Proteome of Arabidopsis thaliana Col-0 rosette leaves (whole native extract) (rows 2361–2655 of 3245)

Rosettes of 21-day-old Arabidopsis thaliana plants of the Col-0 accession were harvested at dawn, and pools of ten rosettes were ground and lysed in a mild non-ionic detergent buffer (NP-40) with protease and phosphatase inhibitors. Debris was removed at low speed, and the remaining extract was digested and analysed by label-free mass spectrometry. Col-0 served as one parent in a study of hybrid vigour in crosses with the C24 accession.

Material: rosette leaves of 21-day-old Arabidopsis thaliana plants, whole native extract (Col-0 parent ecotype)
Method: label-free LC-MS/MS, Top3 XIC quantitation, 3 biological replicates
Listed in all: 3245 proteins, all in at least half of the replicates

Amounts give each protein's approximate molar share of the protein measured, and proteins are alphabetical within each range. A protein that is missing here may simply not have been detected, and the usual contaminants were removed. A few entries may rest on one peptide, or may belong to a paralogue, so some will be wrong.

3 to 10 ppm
5-formyltetrahydrofolate cyclo-ligase, mitochondrial (5FCL) [Q8L539]; ADP,ATP carrier protein 2, chloroplastic (AATP2) [P92935]; ABC transporter B family member 25, mitochondrial (ABCB25) [Q9LVM1]; ABC transporter B family member 26, chloroplastic (ABCB26) [Q8RY46]; ABC transporter G family member 12 (ABCG12) [Q9C8K2]; Nuclear cap-binding protein subunit 1 (ABH1) [Q9SIU2]; Acyl-CoA-binding domain-containing protein 2 (ACBP2) [Q9STP8]; Acyl carrier protein 1, chloroplastic (ACP1) [P11829]; Actin-depolymerizing factor 4 (ADF4) [Q9ZSK3]; Arogenate dehydratase/prephenate dehydratase 2, chloroplastic (ADT2) [Q9SSE7]; Arogenate dehydratase 3, chloroplastic (ADT3) [Q9ZUY3]; Probable ADP-ribosylation factor GTPase-activating protein AGD6 (AGD6) [Q9M354]; Probable ADP-ribosylation factor GTPase-activating protein AGD8 (AGD8) [Q8H100]; Aldehyde dehydrogenase family 3 member H1 (ALDH3H1) [Q70DU8]; Allene oxide cyclase 1, chloroplastic (AOC1) [Q9LS03]; AP-1 complex subunit mu-2 (AP1M2) [O22715]; Glucose-1-phosphate adenylyltransferase large subunit 2, chloroplastic (APL2) [P55230]; 5'-adenylylsulfate reductase 1, chloroplastic (APR1) [P92979]; Putative L-ascorbate peroxidase 6 (APX6) [Q8GY91]; AT-rich interactive domain-containing protein 3 (ARID3) [Q940Y3]; BTB/POZ domain-containing protein At1g03010 (At1g03010) [Q9SA69]; mRNA-decapping enzyme-like protein (At1g08370) [Q9SJF3]; NADPH-dependent pterin aldehyde reductase (At1g10310) [Q9SY73]; NADH dehydrogenase [ubiquinone] iron-sulfur protein 8-B, mitochondrial (At1g16700) [Q9FX83]; Peptidyl-tRNA hydrolase, chloroplastic (At1g18440) [Q8GW64]; Pentatricopeptide repeat-containing protein At1g26460, mitochondrial (At1g26460) [Q9FZD1]; Ubiquitin-fold modifier-conjugating enzyme 1 (At1g27530) [Q9SXC8]; Small ribosomal subunit protein mS78 (rPPR3a) (At1g55890) [Q9LG23].
AP-1 complex subunit gamma-2 (At1g60070) [Q9ZUI6]; Large ribosomal subunit protein mL101 (rPPR4) (At1g60770) [O22714]; Uncharacterized GPI-anchored protein At1g61900 (At1g61900) [Q8GUI4]; Pentatricopeptide repeat-containing protein At3g04130, mitochondrial (At3g04130) [Q9M8W9]; PITH domain-containing protein At3g04780 (At3g04780) [Q9SQZ9]; Signal peptidase complex subunit 3A (At3g05230) [Q9MA96]; Lectin-like protein At3g16530 (At3g16530) [Q9LK72]; Uncharacterized protein At3g52155, chloroplastic (At3g52155) [Q94BY1]; Probable methyltransferase PMT3 (At4g14360) [Q93YV7]; Probable enoyl-CoA hydratase 2, mitochondrial (At4g16800) [F4JML5]; GDSL esterase/lipase At4g18970 (At4g18970) [Q93YW8]; Glucan endo-1,3-beta-glucosidase 5 (At4g31140) [Q9M088]; CDK5RAP3 protein homolog (At5g06830) [Q9FG23]; Elongation factor 1-beta 1 (At5g12110) [Q84WM9]; GEM-like protein 5 (At5g13200) [Q9LYV6]; tRNA (guanine(26)-N(2))-dimethyltransferase 1 (At5g15810) [Q9LFU5]; WEB family protein At5g16730, chloroplastic (At5g16730) [Q9LFE4]; Anamorsin homolog (At5g18400) [Q8L7Z3]; Berberine bridge enzyme-like 26 (At5g44400) [Q9FKU8]; Uncharacterized protein PAM68-like (At5g52780) [Q9LTD9]; Probable NAD(P)H dehydrogenase (quinone) FQR1-like 3 (At5g58800) [Q9LUX9]; Embryo-specific protein ATS3B (ATS3B) [Q6NPM5]; Defensin-like protein 196 (ATTI4) [Q8RYE7]; BAG family molecular chaperone regulator 4 (BAG4) [Q8RX71]; Blue copper protein (BCB) [Q07488]; Acid beta-fructofuranosidase 3, vacuolar (BFRUCT3) [Q43348]; Beta-galactosidase 9 (BGAL9) [Q9SCV3]; Transcription factor bHLH155 (BHLH155) [Q58G01].
Auxin transport protein BIG (BIG) [Q9SRU2]; Protein BONZAI 2 (BON2) [Q5S1W2]; GTP-binding protein BRASSINAZOLE INSENSITIVE PALE GREEN 2, chloroplastic (BPG2) [Q8W4I6]; Chaperone protein dnaJ 50 (C50) [Q8GUN6]; Calmodulin-binding transcription activator 4 (CAMTA4) [Q9FYG2]; Pre-mRNA cleavage factor Im 25 kDa subunit 2 (CFIS2) [Q8GXS3]; Probable pectin methylesterase CGR3 (CGR3) [Q0WPN7]; ISWI chromatin-remodeling complex ATPase CHR11 (CHR11) [Q8RWY3]; CBL-interacting serine/threonine-protein kinase 9 (CIPK9) [Q9MAM1]; Histidine kinase CKI1 (CKI1) [O22267]; CLP protease regulatory subunit CLPX1, mitochondrial (CLPX1) [Q9FK07]; Calcium-dependent protein kinase 11 (CPK11) [Q39016]; Calcium-dependent protein kinase 4 (CPK4) [Q38869]; 10 kDa chaperonin 1, chloroplastic (CPN10-1) [Q9M1C2]; Chaperonin 60 subunit beta 4, chloroplastic (CPN60B4) [Q9C667]; Cysteine-rich receptor-like protein kinase 10 (CRK10) [Q8GYA4]; Protein CROWDED NUCLEI 1 (CRWN1) [F4HRT5]; Cryptochrome-1 (CRY1) [Q43125]; Superoxide dismutase [Cu-Zn] 3 (CSD3) [Q9FK60]; COP9 signalosome complex subunit 2 (CSN2) [Q8W207]; Citrate synthase 3, peroxisomal (CSY3) [Q9SJH7]; Protein CURVATURE THYLAKOID 1C, chloroplastic (CURT1C) [Q9M812]; Peptidyl-prolyl cis-trans isomerase CYP19-2 (CYP19-2) [Q9SKQ0]; Peptidyl-prolyl cis-trans isomerase CYP21-2 (CYP21-2) [Q8L8W5]; Cytochrome P450 86A2 (CYP86A2) [O23066]; Cysteine proteinase inhibitor 4 (CYS4) [Q84WT8]; Cytochrome b5 isoform B (CYTB5-B) [O48845]; Stress-response A/B barrel domain-containing protein DABB1 (DABB1) [Q9SYD8].
Ornithine aminotransferase, mitochondrial (DELTA-OAT) [Q9FNK4]; 4-hydroxy-tetrahydrodipicolinate synthase 2, chloroplastic (DHDPS2) [Q9FVC8]; Dormancy-associated protein homolog 1 (DRMH1) [P93017]; DNA damage-repair/toleration protein DRT102 (DRT102) [Q05212]; Ubiquitin domain-containing protein DSK2a (DSK2A) [Q9SII9]; Calcium-transporting ATPase 4, endoplasmic reticulum-type (ECA4) [Q9XES1]; Probable enoyl-CoA hydratase 1, peroxisomal (ECHIA) [Q6NL24]; NEDD8-activating enzyme E1 catalytic subunit (ECR1) [O65041]; Protein EDS1L (EDS1) [Q9XF23]; Eukaryotic translation initiation factor 5A-3 (ELF5A-3) [Q9C505]; Phenylacetaldehyde synthase (ELI5) [Q8RY79]; Clathrin interactor EPSIN 1 (EPSIN1) [Q8VY07]; Eukaryotic peptide chain release factor subunit 1-3 (ERF1-3) [P35614]; Electron transfer flavoprotein subunit alpha, mitochondrial (ETFA) [Q9C6I6]; Electron transfer flavoprotein subunit beta, mitochondrial (ETFB) [Q9LSW8]; Protein EXORDIUM (EXO) [Q9ZPE7]; Fatty acid amide hydrolase (FAAH) [Q7XJJ7]; Protein FATTY ACID EXPORT 1, chloroplastic (FAX1) [Q93V66]; Bifunctional bis(5'-adenosyl)-triphosphatase/adenylylsulfatase FHIT (FHIT) [F4KEV7]; Fimbrin-5 (FIM5) [Q9FKI0]; Peptidyl-prolyl cis-trans isomerase FKBP20-2, chloroplastic (FKBP20-2) [Q0WRJ7]; Folylpolyglutamate synthase (FPGS2) [F4J2K2]; ATP-dependent zinc metalloprotease FTSH 4, mitochondrial (FTSH4) [O80983]; Probable galacturonosyltransferase 10 (GAUT10) [Q9SKT6]; Golgin candidate 6 (GC6) [B0F9L4]; GLABROUS1 enhancer-binding protein-like (GEBPL) [Q9SB42]; Glutathione hydrolase 1 (GGT1) [Q8VYW6]; Protein GID8 homolog (GID8) [Q84WK5].
Probable hydroxyacylglutathione hydrolase 2, chloroplastic (GLX2-4) [Q8LDW8]; Structural maintenance of chromosomes flexible hinge domain-containing protein GMI1 (GMI1) [F4KFS5]; Probable glutathione peroxidase 3, mitochondrial (GPX3) [O22850]; Protein GRIP (GRIP) [Q8S2T0]; Gamma-soluble NSF attachment protein (GSNAP) [Q9SPE5]; Glutathione S-transferase F7 (GSTF7) [Q9SRY5]; Glutathione S-transferase U16 (GSTU16) [Q9XIF8]; Protein SCO1 homolog 1, mitochondrial (HCC1) [Q8VYP0]; Histone deacetylase 14, chloroplastic (HDA14) [Q941D6]; DExH-box ATP-dependent RNA helicase DExH10 (HEN2) [Q9ZVW2]; HIPL2 protein (HIPL2) [Q94F08]; 1-(5-phosphoribosyl)-5-[(5-phosphoribosylamino)methylideneamino] imidazole-4-carboxamide isomerase HISN3, chloroplastic (HISN3) [O82782]; Protein phosphatase inhibitor 2 (I-2) [Q9LTK0]; Probable acyl-CoA dehydrogenase IBR3 (IBR3) [Q8RWZ3]; Protein indeterminate-domain 5, chloroplastic (IDD5) [Q9ZUL3]; IAA-amino acid hydrolase ILR1-like 4 (ILL4) [O04373]; Alkaline/neutral invertase E, chloroplastic (INVE) [Q9FK88]; Probable inositol 3-phosphate synthase isozyme 3 (IPS3) [Q9LX12]; Protein IQ-DOMAIN 31 (IQD31) [Q8L4D8]; Isoamylase 3, chloroplastic (ISA3) [Q9M0S5]; Jasmonate-induced oxygenase 2 (JOX2) [Q9FFF6]; 3-deoxy-manno-octulosonate cytidylyltransferase, mitochondrial (KDSB) [Q9C920]; SNARE-interacting protein KEULE (KEU) [Q9C5X3]; Homeobox protein knotted-1-like 4 (KNAT4) [P48001]; Sphingoid long-chain bases kinase 2, mitochondrial (LCKB2) [O82359]; Octanoyltransferase LIP2, mitochondrial (LIP2) [Q9SXP7]; Lon protease homolog 1, mitochondrial (LON1) [P93655]; 1-acyl-sn-glycerol-3-phosphate acyltransferase LPAT1, chloroplastic (LPAT1) [Q8GXU8].
Phosphoglucan phosphatase LSF1, chloroplastic (LSF1) [F4J117]; Sm-like protein LSM3B (LSM3B) [Q9C6K5]; Sm-like protein LSM8 (LSM8) [Q8VYI0]; GDSL esterase/lipase LTL1 (LTL1) [Q9M8Y5]; Non-specific lipid transfer protein GPI-anchored 2 (LTPG2) [Q9LZH5]; Mitotic spindle checkpoint protein MAD1 (MAD1) [Q9LTY1]; Methionine aminopeptidase 1A (MAP1A) [Q9SLN5]; Methionine aminopeptidase 1D, chloroplastic/mitochondrial (MAP1D) [Q9FV50]; 65-kDa microtubule-associated protein 2 (MAP65-2) [Q8LEG3]; Methyl-CpG-binding domain-containing protein 11 (MBD11) [Q9LW00]; Methylesterase 3 (MES3) [O80477]; Monogalactosyldiacylglycerol synthase 1, chloroplastic (MGD1) [O81770]; 5-methyltetrahydropteroyltriglutamate--homocysteine methyltransferase 3, chloroplastic (MS3) [Q0WNZ5]; Peptide methionine sulfoxide reductase A3 (MSRA3) [Q9LY14]; Peptide methionine sulfoxide reductase B5 (MSRB5) [Q9ZS91]; Inactive GDSL esterase/lipase-like protein 25 (MVP1) [Q7XA74]; NADP-dependent malic enzyme 4, chloroplastic (NADP-ME4) [Q9CA83]; NAD(P)H-quinone oxidoreductase subunit 1, chloroplastic (ndhA) [Q37165]; Nuclear transcription factor Y subunit B-10 (NFYB10) [Q67XJ2]; DNA-directed RNA polymerases II, IV and V subunit 3 (NRPB3) [Q39211]; Thiohydroximate-O-sulfate sulfur/sulfate-lyase (nitrile-forming) NSP5 (NSP5) [Q93XW5]; Nudix hydrolase 26, chloroplastic (NUDT26) [Q9CAF2]; Nuclear pore complex protein NUP93A (NUP93A) [O22224]; Nuclear pore complex protein NUP98A (NUP98A) [Q8RY25]; GTP-binding protein OBGC, chloroplastic (OBGL) [Q8L7L0]; Outer envelope protein 61 (OEP61) [B7ZWR6]; Protein ORANGE, chloroplastic (OR) [Q9FKF4]; DnaJ protein P58IPK homolog (P58IPK) [Q9LYW9].
Protein disulfide-isomerase 5-4 (PDIL5-4) [Q9T042]; [Pyruvate dehydrogenase (acetyl-transferring)] kinase, mitochondrial (PDK) [Q9SBJ1]; Probable pyridoxal 5'-phosphate synthase subunit PDX2 (PDX2) [Q8LAD0]; ATP-dependent 6-phosphofructokinase 2 (PFK2) [Q9FIK0]; ATP-dependent 6-phosphofructokinase 5, chloroplastic (PFK5) [Q8VYN6]; D-3-phosphoglycerate dehydrogenase 2, chloroplastic (PGDH2) [O04130]; Aquaporin PIP2-3 (PIP2-3) [P30302]; Probable aquaporin PIP2-6 (PIP2-6) [Q9ZV07]; Thioredoxin domain-containing protein PLP3B (PLP3B) [Q8LCV1]; Peroxisomal and mitochondrial division factor 1 (PMD1) [Q9LXR8]; Serine/threonine-protein phosphatase 7 (PP7) [Q9FN02]; Probable protein phosphatase 2C 21 (PPC4-2) [O81716]; PRA1 family protein D (PRA1D) [P93829]; PRA1 family protein F3 (PRA1F3) [Q9LIC6]; Presequence protease 2, chloroplastic/mitochondrial (PREP2) [Q8VY06]; Protein PLASTID REDOX INSENSITIVE 2, chloroplastic (PRIN2) [Q9XIK0]; Protein arginine N-methyltransferase 1.1 (PRMT11) [Q9SU94]; Pre-mRNA-splicing factor 38 (PRP38) [Q8LB54]; Ribose-phosphate pyrophosphokinase 5, chloroplastic (PRS5) [O64888]; Protochlorophyllide-dependent translocon component 52, chloroplastic (PTC52) [Q8W496]; Probable ubiquitin conjugation factor E4 (PUB1) [Q9LF41]; Plant UBX domain-containing protein 5 (PUX5) [Q7Y175]; Dihydropyrimidinase (PYD2) [Q9FMP3]; Abscisic acid receptor PYR1 (PYR1) [O49686]; Probable pectin methyltransferase QUA3 (QUA3) [Q93W95]; Ras-related protein RABA1b (RABA1B) [Q39222]; Ras-related protein RABA4a (RABA4A) [Q9FJN8]; Ras-related protein RABC1 (RABC1) [O23657].
Ras-related protein RABE1d (RABE1D) [Q9LZD4]; RAN GTPase-activating protein 1 (RANGAP1) [Q9LE82]; RAN GTPase-activating protein 2 (RANGAP2) [Q9M651]; Cysteine protease RD19A (RD19A) [P43296]; DEAD-box ATP-dependent RNA helicase 50 (RH50) [Q8GUG7]; RGS1-HXK1-interacting protein 1 (RHIP1) [Q84K90]; Disease resistance protein RLM3 (RLM3) [Q9FT77]; Large ribosomal subunit protein eL27y (RPL27B) [Q8LCL3]; 26S proteasome regulatory subunit RPN13 (RPN13) [O48726]; Small ribosomal subunit protein uS17y (RPS11B) [O65569]; Small ribosomal subunit protein eS25x (RPS25D) [Q8GYL5]; 26S proteasome regulatory subunit 10B homolog A (RPT4A) [Q9SEI3]; 26S proteasome regulatory subunit 8 homolog B (RPT6B) [Q94BQ2]; Exosome complex component RRP41-like (RRP41L) [A2RVK7]; Reticulon-like protein B4 (RTNLB4) [Q9FFS0]; Phosphoinositide phosphatase SAC7 (SAC7) [Q9C5G5]; Protein SAR DEFICIENT 4 (SARD4) [Q9FLY0]; Serine/arginine-rich SC35-like splicing factor SCL30A (SCL30A) [Q9LHP2]; Serine carboxypeptidase-like 20 (SCPL20) [Q8L7B2]; Serine carboxypeptidase-like 42 (SCPL42) [Q9FH05]; Succinate dehydrogenase [ubiquinone] iron-sulfur subunit 1, mitochondrial (SDH2-1) [Q8LBZ7]; Tropinone reductase homolog At2g29360 (SDR) [Q9ZW19]; Exocyst complex component SEC15B (SEC15B) [F4JHH5]; Protein transport protein SEC24 C (SEC24C) [Q9M081]; Preprotein translocase subunit SECE1 (SECE1) [O23342]; SH3 domain-containing protein 3 (SH3P3) [Q8L7W0]; Cytosolic sulfotransferase 11 (SOT11) [Q8RV79]; Protein SPIRAL1-like 3 (SP1L3) [Q9S7P8].
Serine/arginine-rich splicing factor SR34A (SR34A) [A2RVS6]; Protein SRC2 homolog (SRC2) [O04023]; Protein STRUBBELIG-RECEPTOR FAMILY 7 (SRF7) [Q9LUL4]; Serine/threonine-protein kinase SRK2G (SRK2G) [P43292]; Rhodanese-like domain-containing protein 10 (STR10) [Q9SR92]; Protein SLOW WALKER 1 (SWA1) [O82266]; Bidirectional sugar transporter SWEET11 (SWEET11) [Q9SMM5]; Syntaxin-122 (SYP122) [Q9SVC2]; Syntaxin-32 (SYP32) [Q9LK09]; Sec-independent protein translocase protein TATA, chloroplastic (TATA) [Q9LKU2]; Probable low-specificity L-threonine aldolase 2 (THA2) [Q9FPH3]; Aquaporin TIP2-1 (TIP2-1) [Q41951]; TOM1-like protein 6 (TOL6) [O80910]; TOM1-like protein 9 (TOL9) [Q8L860]; Mitochondrial import receptor subunit TOM20-2 (TOM20-2) [P82873]; Mitochondrial import receptor subunit TOM20-3 (TOM20-3) [P82874]; Tetraspanin-18 (TOM2AH2) [Q93XY5]; Serine/threonine-protein phosphatase PP1 isozyme 2 (TOPP2) [P48482]; Two pore calcium channel protein 1 (TPC1) [Q94KI8]; Thioredoxin H4 (TRX4) [Q39239]; Threonine synthase 2, chloroplastic (TS2) [Q9SSP5]; Tubulin beta-1 chain (TUBB1) [P12411]; UBP1-associated protein 2C (UBA2C) [Q9LKA4]; Oligouridylate-binding protein 1B (UBP1B) [Q9LQI9]; Oligouridylate-binding protein 1C (UBP1C) [Q9LJH8]; UDP-glycosyltransferase 73D1 (UGT73D1) [Q9SCP6]; UDP-glycosyltransferase 75D1 (UGT75D1) [O23406]; Varicose-related protein (VCR) [Q9LTT9].
V-type proton ATPase subunit a1 (VHA-a1) [Q8RWZ7]; V-type proton ATPase subunit a2 (VHA-a2) [Q9SJT7]; V-type proton ATPase subunit d2 (VHA-d2) [Q9LHA4]; Vacuolar protein-sorting-associated protein 11 homolog (VPS11) [Q9SJ40]; Vegetative storage protein 2 (VSP2) [O82122]; Vacuolar-sorting receptor 1 (VSR1) [P93026]; Tocopherol cyclase, chloroplastic (VTE1) [Q94FY7]; Protein WEAK CHLOROPLAST MOVEMENT UNDER BLUE LIGHT 1 (WEB1) [O48724]; WPP domain-containing protein 2 (WPP2) [Q9C500]; Myosin-14 (XI-H) [F4JM19]; Photosystem I assembly protein Ycf3 (ycf3) [P61843].

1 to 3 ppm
Peroxisomal OPC-8:0-CoA ligase 1 (4CLL5) [Q84P21]; Putative transferase At1g60990, chloroplastic (At1g60990) [Q681Y3]; Large ribosomal subunit protein mL102 (rPPR5) (At2g37230) [Q9ZUU3]; Putative transferase At4g12130, mitochondrial (At4g12130) [Q8L733]; Autophagy-related protein 3 (ATG3) [Q0WWQ1]; Bet1-like SNARE 1-1 (BET11) [Q9M2J9]; SNF1-related protein kinase regulatory subunit gamma-1-like (CBSCBS2) [Q9CAR3]; Dynamin-related protein 3A (DRP3A) [Q8S944]; Frataxin, mitochondrial (FH) [Q9ZR07]; Fasciclin-like arabinogalactan protein 18 (FLA18) [Q93W32]; Imidazoleglycerol-phosphate dehydratase 2, chloroplastic (HISN5B) [O23346]; High mobility group B protein 5 (HMGB5) [O49597]; 2-isopropylmalate synthase 2, chloroplastic (IPMS2) [Q9C550]; Jacalin-related lectin 5 (JAL5) [Q9ZU23]; Lycopene beta cyclase, chloroplastic (LCY1) [Q38933]; Non-specific lipid-transfer protein 3 (LTP3) [Q9LLR7]; N-terminal acetyltransferase A complex catalytic subunit NAA10 (NAA10) [Q9FKI4].
Nicotinate phosphoribosyltransferase 1 (NAPRT1) [Q8RWM2]; Nudix hydrolase 7 (NUDT7) [Q9SU14]; Nuclear pore complex protein NUP1 (NUP1) [Q9CAF4]; O-fucosyltransferase 27 (OFUT27) [Q8GZ81]; Probable prolyl 4-hydroxylase 4 (P4H4) [Q8LAN3]; Proliferating cellular nuclear antigen 1 (PCNA) [Q9M7Q7]; Peroxisomal membrane protein 11B (PEX11B) [Q9STY0]; Photosystem I reaction center subunit VI-1, chloroplastic (PSAH1) [Q9SUI7]; Ras-related protein RABA1c (RABA1C) [Q9FK68]; Protein RAE1 (RAE1) [Q38942]; DEAD-box ATP-dependent RNA helicase 39 (RH39) [Q56X76]; Sorting nexin 2B (SNX2B) [B9DFS6]; Syntaxin-51 (SYP51) [Q9SA23]; Sterol 3-beta-glucosyltransferase UGT80A2 (UGT80A2) [Q9M8Z7]; Uridine kinase-like protein 4 (UKL4) [O65583].